**PBANKA_0817700 (RNA-binding protein musashi, putative) in Plasmodium berghei**

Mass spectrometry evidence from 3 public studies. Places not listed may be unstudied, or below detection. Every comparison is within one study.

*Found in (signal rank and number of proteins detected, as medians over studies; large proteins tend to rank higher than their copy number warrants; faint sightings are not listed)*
- schizonts | #400 of 1800 (1 study)
- zygotes | #380 of 1200 (1 study)
- salivary gland (Anopheles gambiae with Plasmodium berghei) | #2000 of 3000 (1 study)

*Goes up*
- salivary glands of adult female Anopheles gambiae mosquitoes; Plasmodium berghei infection vs uninfected: quantified only in P. berghei infected (n=3)